# Effect of mutating zinc finger 2 on Zbtb2 interaction partners in mouse TNG-A embryonic stem cells

Zbtb2 has four C2H2 zinc fingers that bind DNA and can also contact other proteins. AVI-tagged Zbtb2 with a mutated second zinc finger was compared with intact AVI-tagged Zbtb2. Both were expressed in TNG-A embryonic stem cells lacking endogenous Zbtb2 and Zbtb25 and captured on streptavidin from nuclear lysates.

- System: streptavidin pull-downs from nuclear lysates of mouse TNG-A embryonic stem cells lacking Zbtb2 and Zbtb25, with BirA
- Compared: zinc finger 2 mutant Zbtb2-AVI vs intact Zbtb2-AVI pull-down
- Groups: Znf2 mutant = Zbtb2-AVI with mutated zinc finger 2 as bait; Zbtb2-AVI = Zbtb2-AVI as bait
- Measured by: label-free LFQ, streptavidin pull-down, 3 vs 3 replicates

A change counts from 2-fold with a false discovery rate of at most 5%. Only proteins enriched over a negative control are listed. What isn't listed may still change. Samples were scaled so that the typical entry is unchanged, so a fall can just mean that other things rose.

Of 64 proteins compared, none was higher and 7 lower in “Znf2 mutant” than in “Zbtb2-AVI”.

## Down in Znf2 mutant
symbol	name	factor	same_direction_in
Hcfc1	Host cell factor 1	27-fold	3/3
Ncl	Nucleolin	5.6-fold	2/2
Rbbp7	Histone-binding protein RBBP7	4.7-fold	3/3
Mta2	Metastasis-associated protein MTA2	3.2-fold	3/3
Hnrnpc	Heterogeneous nuclear ribonucleoproteins C1/C2	2.4-fold	3/3
Gatad2b	Transcriptional repressor p66-beta	2.3-fold	3/3
Cabin1	Calcineurin-binding protein cabin-1	2.3-fold	3/3

Host cell factor 1 (Hcfc1) shows by far the largest drop. Smaller reductions affect NuRD subunits (Rbbp7, Mta2, Gatad2b), Cabin1, and the RNA-binding proteins nucleolin and Hnrnpc. The mutant bait was recovered at somewhat lower levels, so the more modest decreases may partly reflect less bait.